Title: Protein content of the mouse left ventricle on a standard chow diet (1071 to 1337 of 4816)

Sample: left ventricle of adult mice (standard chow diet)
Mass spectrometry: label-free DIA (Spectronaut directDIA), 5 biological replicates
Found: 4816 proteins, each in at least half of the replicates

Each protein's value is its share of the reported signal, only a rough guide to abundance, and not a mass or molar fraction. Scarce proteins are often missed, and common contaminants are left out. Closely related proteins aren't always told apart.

Pabpc4, Polyadenylate-binding protein  33 ppm
F13a1, Coagulation factor XIII A chain  33 ppm
Uqcc2, Ubiquinol-cytochrome c reductase complex assembly factor 2  33 ppm
Arpc5l, Actin-related protein 2/3 complex subunit 5-like protein  33 ppm
Rbpms, RNA-binding protein with multiple splicing  33 ppm
Gpc1, Glypican-1  33 ppm
Gmpr2, GMP reductase 2  33 ppm
Lamp1, Lysosome-associated membrane glycoprotein 1  33 ppm
Oxsr1, Serine/threonine-protein kinase OSR1  33 ppm
Dsg2, Desmoglein-2  33 ppm
Sfpq, Splicing factor, proline- and glutamine-rich  33 ppm
Tecr, Very-long-chain enoyl-CoA reductase  33 ppm
Mmab, Corrinoid adenosyltransferase MMAB  33 ppm
Dynlrb1, Dynein light chain roadblock-type 1  33 ppm
Eif3a, Eukaryotic translation initiation factor 3 subunit A  33 ppm
Cct7, T-complex protein 1 subunit eta  33 ppm
Ctnna3, Catenin alpha-3  33 ppm
Mecr, Enoyl-[acyl-carrier-protein] reductase, mitochondrial  33 ppm
Abcb10, ATP-binding cassette sub-family B member 10, mitochondrial  32 ppm
Rpl30, Large ribosomal subunit protein eL30  32 ppm
Tcap, Telethonin  32 ppm
Hapln1, Hyaluronan and proteoglycan link protein 1  32 ppm
Fhl1, Four and a half LIM domains 1  32 ppm
Rhoa, Transforming protein RhoA  32 ppm
Tbrg4, FAST kinase domain-containing protein 4  32 ppm
Arpin, Arpin  32 ppm
Eml2, Echinoderm microtubule-associated protein-like 2  32 ppm
Lyrm7, Complex III assembly factor LYRM7  32 ppm
Rab21, Ras-related protein Rab-21  32 ppm
Aco1, Cytoplasmic aconitate hydratase  32 ppm
Pam16, Mitochondrial import inner membrane translocase subunit TIM16  32 ppm
Slc4a1, Band 3 anion transport protein  32 ppm
Rars1, Arginine--tRNA ligase, cytoplasmic  32 ppm
Psmd14, 26S proteasome non-ATPase regulatory subunit 14  32 ppm
Cops4, COP9 signalosome complex subunit 4  32 ppm
Prkar2a, cAMP-dependent protein kinase type II-alpha regulatory subunit  32 ppm
Igkc, Immunoglobulin kappa constant  32 ppm
Rdh14, Retinol dehydrogenase 14  32 ppm
Tmem160, Transmembrane protein 160  32 ppm
Dnajc19, Mitochondrial import inner membrane translocase subunit TIM14  32 ppm
Plg, Plasminogen  32 ppm
Hnrnpl, Heterogeneous nuclear ribonucleoprotein L  32 ppm
Slk, STE20-like serine/threonine-protein kinase  31 ppm
Mcat, Malonyl-CoA-acyl carrier protein transacylase, mitochondrial  31 ppm
Fxr1, RNA-binding protein FXR1  31 ppm
Cops3, COP9 signalosome complex subunit 3  31 ppm
Eif3c, Eukaryotic translation initiation factor 3 subunit C  31 ppm
Rab12, Ras-related protein Rab-12  31 ppm
Tpd52l2, Tumor protein D54  31 ppm
Gfm2, Ribosome-releasing factor 2, mitochondrial  31 ppm
Ybx2, Y box protein 2  31 ppm
Lnpep, Leucyl-cystinyl aminopeptidase  31 ppm
Rpl3, Large ribosomal subunit protein uL3  31 ppm
Arl8a, ADP-ribosylation factor-like protein 8A  31 ppm, seen in 4 of 5
Mterf2, Transcription termination factor 2, mitochondrial  31 ppm
Hnrnpc, Heterogeneous nuclear ribonucleoproteins C1/C2  31 ppm
Crip1, Cysteine-rich protein 1  31 ppm
Mrpl24, Large ribosomal subunit protein uL24m  31 ppm
Dsc2, Desmocollin-2  31 ppm
Ptcd3, Small ribosomal subunit protein mS39  31 ppm
Vat1, Synaptic vesicle membrane protein VAT-1 homolog  31 ppm
Lnpk, Endoplasmic reticulum junction formation protein lunapark  31 ppm
Sgta, Small glutamine-rich tetratricopeptide repeat-containing protein alpha  31 ppm
Tnks1bp1, 182 kDa tankyrase-1-binding protein  31 ppm
Scarb2, Lysosome membrane protein 2  31 ppm
Psmd12, 26S proteasome non-ATPase regulatory subunit 12  31 ppm
Sgcd, Delta-sarcoglycan  31 ppm
Chchd4, Mitochondrial intermembrane space import and assembly protein 40  31 ppm
Hdgfl2, Hepatoma-derived growth factor-related protein 2  31 ppm
Tln2, Talin 2  31 ppm
Tmlhe, Trimethyllysine dioxygenase, mitochondrial  31 ppm
Ndufaf1, Complex I intermediate-associated protein 30, mitochondrial  31 ppm
Lzic, Protein LZIC  31 ppm
Marcks, Myristoylated alanine-rich C-kinase substrate  31 ppm
Hspa4, Heat shock 70 kDa protein 4  30 ppm
Dhodh, Dihydroorotate dehydrogenase (quinone), mitochondrial  30 ppm
Sub1, Activated RNA polymerase II transcriptional coactivator p15  30 ppm
Mrpl9, Large ribosomal subunit protein bL9m  30 ppm
Pafah1b1, Platelet-activating factor acetylhydrolase IB subunit beta  30 ppm
Tbca, Tubulin-specific chaperone A  30 ppm
Cars2, Probable cysteine--tRNA ligase, mitochondrial  30 ppm
Msrb3, Peptide-methionine (R)-S-oxide reductase  30 ppm
Cand2, Cullin-associated NEDD8-dissociated protein 2  30 ppm
Rpn1, Dolichyl-diphosphooligosaccharide--protein glycosyltransferase subunit 1  30 ppm
Pon3, Serum paraoxonase/lactonase 3  30 ppm
Flot1, Flotillin-1  30 ppm
Dnajb4, DnaJ homolog subfamily B member 4  30 ppm
Dmac1, Distal membrane-arm assembly complex protein 1  30 ppm
Mtpn, Myotrophin  30 ppm
Atic, Bifunctional purine biosynthesis protein ATIC  30 ppm
Sco2, Protein SCO2 homolog, mitochondrial  30 ppm
Clic5, Chloride intracellular channel protein 5  30 ppm
Anxa1, Annexin A1  30 ppm
Mrps23, Small ribosomal subunit protein mS23  30 ppm
Popdc2, Popdc2 protein  30 ppm
Blvra, Biliverdin reductase A  30 ppm
Mien1, Migration and invasion enhancer 1  30 ppm
Tmem38a, Trimeric intracellular cation channel type A  30 ppm
Pdp1, [Pyruvate dehydrogenase [acetyl-transferring]]-phosphatase 1, mitochondrial  30 ppm
Hspa12b, Heat shock 70 kDa protein 12B  30 ppm
Lrg1, Leucine-rich HEV glycoprotein  30 ppm
Plin3, Perilipin-3  30 ppm
Rab18, Ras-related protein Rab-18  30 ppm
Ptma, Prothymosin alpha  30 ppm
Nampt, Nicotinamide phosphoribosyltransferase  30 ppm
Hnrnpf, Heterogeneous nuclear ribonucleoprotein F  29 ppm
Nid2, Nidogen-2  29 ppm
Npm1, Nucleophosmin  29 ppm
Clip1, CAP-GLY domain containing linker protein 1  29 ppm
Mrps27, Small ribosomal subunit protein mS27  29 ppm
Nudt8, Mitochondrial coenzyme A diphosphatase NUDT8  29 ppm
Psmd9, 26S proteasome non-ATPase regulatory subunit 9  29 ppm
Dhrs7c, Dehydrogenase/reductase SDR family member 7C  29 ppm
S2bpcox16, Cytochrome c oxidase assembly protein COX16 homolog, mitochondrial  29 ppm
Pitrm1, Presequence protease, mitochondrial  29 ppm
Aldh1a1, Aldehyde dehydrogenase 1A1  29 ppm
Map3k20, Mitogen-activated protein kinase kinase kinase 20  29 ppm
Prob1, Proline rich basic protein 1  29 ppm
Pptc7, Protein phosphatase PTC7 homolog  29 ppm
Syncrip, Heterogeneous nuclear ribonucleoprotein Q  29 ppm
Adh1, Alcohol dehydrogenase 1  29 ppm
Col5a2, Collagen alpha-2(V) chain  29 ppm
Ola1, Obg-like ATPase 1  29 ppm
Fitm1, Fat storage-inducing transmembrane protein 1  29 ppm
Ccdc141, Coiled-coil domain-containing protein 141  29 ppm
S100a11, Protein S100-A11  29 ppm
Eif4g1, Eukaryotic translation initiation factor 4, gamma 1  29 ppm
Eif2s2, Eukaryotic translation initiation factor 2 subunit 2  29 ppm
Pdf, Peptide deformylase, mitochondrial  29 ppm
Acadsb, Short/branched chain specific acyl-CoA dehydrogenase, mitochondrial  29 ppm
Snrpd2, Small nuclear ribonucleoprotein Sm D2  29 ppm
Aamdc, Mth938 domain-containing protein  29 ppm
Ahsa1, Activator of 90 kDa heat shock protein ATPase homolog 1  29 ppm
Synpo2l, Synaptopodin 2-like  29 ppm
Rpl34, Large ribosomal subunit protein eL34  29 ppm
Cd200, OX-2 membrane glycoprotein  29 ppm
Sord, Sorbitol dehydrogenase  29 ppm
Slc30a9, Proton-coupled zinc antiporter SLC30A9, mitochondrial  29 ppm
Stip1, Stress-induced-phosphoprotein 1  29 ppm
Tmed9, Transmembrane emp24 domain-containing protein 9  29 ppm
Tmod4, Tropomodulin-4  29 ppm
Hsd17b4, Peroxisomal multifunctional enzyme type 2  29 ppm
Cops8, COP9 signalosome complex subunit 8  29 ppm
Napa, Alpha-soluble NSF attachment protein  29 ppm
Por, NADPH--cytochrome P450 reductase  29 ppm
Tollip, Toll-interacting protein  29 ppm
Acox1, Peroxisomal acyl-coenzyme A oxidase 1  29 ppm
Mrpl40, Large ribosomal subunit protein mL40  28 ppm
Itih2, Inter-alpha-trypsin inhibitor heavy chain H2  28 ppm
Bag2, BAG family molecular chaperone regulator 2  28 ppm
Mrpl28, Large ribosomal subunit protein bL28m  28 ppm
Atpaf2, ATP synthase mitochondrial F1 complex assembly factor 2  28 ppm
Rab6a, Ras-related protein Rab-6A  28 ppm
Timm21, Mitochondrial import inner membrane translocase subunit Tim21  28 ppm
Pts, 6-pyruvoyl tetrahydrobiopterin synthase  28 ppm
Rhot1, Mitochondrial Rho GTPase 1  28 ppm
Tmx1, Thioredoxin-related transmembrane protein 1  28 ppm
Cct5, T-complex protein 1 subunit epsilon  28 ppm
Ogn, Mimecan  28 ppm
Mrpl47, Large ribosomal subunit protein uL29m  28 ppm
Grsf1, G-rich sequence factor 1  28 ppm
Map1lc3b, Microtubule-associated protein 1 light chain 3 beta  28 ppm
Mix23, Protein MIX23  28 ppm
Actr10, Actin-related protein 10  28 ppm
Grb2, Growth factor receptor-bound protein 2  28 ppm
Ranbp1, Ran-specific GTPase-activating protein  28 ppm
Rhot2, Mitochondrial Rho GTPase 2  28 ppm
Tpm3-rs7, Tropomyosin 3, related sequence 7  28 ppm
Kyat1, Kynurenine--oxoglutarate transaminase 1  28 ppm
Lama4, Laminin subunit alpha-4  28 ppm
Syne2, Nesprin-2  28 ppm
Fblim1, Filamin-binding LIM protein 1  28 ppm
Adck1, AarF domain-containing protein kinase 1  28 ppm
Svil, Supervillin  28 ppm
Stx12, Syntaxin-12  28 ppm
Bpnt1, 3'(2'),5'-bisphosphate nucleotidase 1  28 ppm
Hspa4l, Heat shock 70 kDa protein 4L  28 ppm
Hnrnph3, Heterogeneous nuclear ribonucleoprotein H3  28 ppm
Mrpl43, Large ribosomal subunit protein mL43  28 ppm
Lyrm4, LYR motif-containing protein 4  28 ppm
Lclat1, Lysocardiolipin acyltransferase 1  28 ppm
Npr2, Atrial natriuretic peptide receptor 2  28 ppm
Mrpl38, Large ribosomal subunit protein mL38  28 ppm
Psma6, Proteasome subunit alpha type-6  28 ppm
Mthfd1, C-1-tetrahydrofolate synthase, cytoplasmic  28 ppm
Mpi, Mannose-6-phosphate isomerase  28 ppm
Coa7, Cytochrome c oxidase assembly factor 7  28 ppm
Psma2, Proteasome subunit alpha type-2  28 ppm
Alad, Delta-aminolevulinic acid dehydratase  27 ppm
Abcb7, Iron-sulfur clusters transporter ABCB7, mitochondrial  27 ppm
Ybx3, Y-box-binding protein 3  27 ppm
Mavs, Mitochondrial antiviral-signaling protein  27 ppm
Lims1, LIM and senescent cell antigen-like-containing domain protein 1  27 ppm
Snx3, Sorting nexin-3  27 ppm
Maip1, m-AAA protease-interacting protein 1, mitochondrial  27 ppm
Tom1l2, TOM1-like protein 2  27 ppm
Bola1, BolA-like protein 1  27 ppm
Gna11, Guanine nucleotide-binding protein subunit alpha-11  27 ppm
Mpst, 3-mercaptopyruvate sulfurtransferase  27 ppm
Get3, ATPase GET3  27 ppm
Dut, Deoxyuridine 5'-triphosphate nucleotidohydrolase  27 ppm
Slc44a2, Choline transporter-like protein 2  27 ppm
Sptb, Spectrin beta chain  27 ppm
Aldh7a1, Alpha-aminoadipic semialdehyde dehydrogenase  27 ppm
Pfdn2, Prefoldin subunit 2  27 ppm
Sh3bgrl, Adapter Sh3bgrl  27 ppm
Sh3kbp1, SH3 domain-containing kinase-binding protein 1  27 ppm
Apeh, Acylamino-acid-releasing enzyme  27 ppm
Mapk1, Mitogen-activated protein kinase 1  27 ppm
Mmaa, Methylmalonic aciduria type A homolog, mitochondrial  27 ppm
Mcpt4, Mast cell protease 4  27 ppm
Coq5, 2-methoxy-6-polyprenyl-1,4-benzoquinol methylase, mitochondrial  27 ppm
Psmc5, 26S proteasome regulatory subunit 8  26 ppm
Bpgm, Bisphosphoglycerate mutase  26 ppm
Eif2s3x, Eukaryotic translation initiation factor 2 subunit 3, X-linked  26 ppm
Mrpl50, Large ribosomal subunit protein mL50  26 ppm
Eif3f, Eukaryotic translation initiation factor 3 subunit F  26 ppm
Mri1, Methylthioribose-1-phosphate isomerase  26 ppm
Prkaa2, 5'-AMP-activated protein kinase catalytic subunit alpha-2  26 ppm
Mrps22, Small ribosomal subunit protein mS22  26 ppm
Mrpl15, Large ribosomal subunit protein uL15m  26 ppm
Afg3l2, Mitochondrial inner membrane m-AAA protease component AFG3L2  26 ppm
Sirt3, NAD-dependent protein deacetylase sirtuin-3  26 ppm
Hprt1, Hypoxanthine-guanine phosphoribosyltransferase  26 ppm
Mtap, S-methyl-5'-thioadenosine phosphorylase  26 ppm
Ppp1ca, Serine/threonine-protein phosphatase PP1-alpha catalytic subunit  26 ppm
Rad23a, UV excision repair protein RAD23 homolog A  26 ppm
Ephx1, Epoxide hydrolase 1  26 ppm
Dhrs11, Dehydrogenase/reductase SDR family member 11  26 ppm
Ppid, Peptidyl-prolyl cis-trans isomerase D  26 ppm
Slc25a42, Mitochondrial coenzyme A transporter SLC25A42  26 ppm
Tardbp, TAR DNA-binding protein 43  26 ppm
Gfer, FAD-linked sulfhydryl oxidase ALR  26 ppm
Ppm1b, protein-serine/threonine phosphatase  26 ppm
Abcd3, ATP-binding cassette sub-family D member 3  26 ppm
Cst3, Cystatin-C  26 ppm
Hnrnph1, Heterogeneous nuclear ribonucleoprotein H  26 ppm
Cd151, CD151 antigen  26 ppm
Cenpv, Centromere protein V  26 ppm
Tgfbi, Transforming growth factor-beta-induced protein ig-h3  26 ppm
Myo18a, Unconventional myosin-XVIIIa  26 ppm
Mtus2, Microtubule-associated tumor suppressor candidate 2 homolog  26 ppm
Ssbp1, Single-stranded DNA-binding protein  26 ppm
Myh14, Myosin-14  26 ppm
Macf1, Microtubule-actin crosslinking factor 1  26 ppm
Chchd6, MICOS complex subunit Mic25  26 ppm
Ppp2r5a, Serine/threonine-protein phosphatase 2A 56 kDa regulatory subunit alpha isoform  26 ppm
Mup18/Mup6/Mup11, Major urinary protein 18  26 ppm
Abcc9, ATP-binding cassette sub-family C member 9  26 ppm
Serpinb6b, NK13  26 ppm
Gimap4, GTPase IMAP family member 4  26 ppm
Rab3a, Ras-related protein Rab-3A  26 ppm
Acaca, Acetyl-CoA carboxylase 1  26 ppm
Emilin1, EMILIN-1  26 ppm
Fah, Fumarylacetoacetase  26 ppm
Vwa5a, von Willebrand factor A domain-containing protein 5A  26 ppm
Ptges3, Prostaglandin E synthase 3  26 ppm
Ctnna2, Catenin alpha-2  26 ppm
Gpd2, Glycerol-3-phosphate dehydrogenase, mitochondrial  26 ppm
Psma3, Proteasome subunit alpha type-3  26 ppm
Myl11, Myosin regulatory light chain 11  26 ppm
Epb41l2, Band 4.1-like protein 2  26 ppm
Dcakd, Dephospho-CoA kinase domain-containing protein  25 ppm
Pdcd6ip, Programmed cell death 6-interacting protein  25 ppm
Lmcd1, LIM and cysteine-rich domains protein 1  25 ppm
Lman1, Protein ERGIC-53  25 ppm
Scrn2, Secernin-2  25 ppm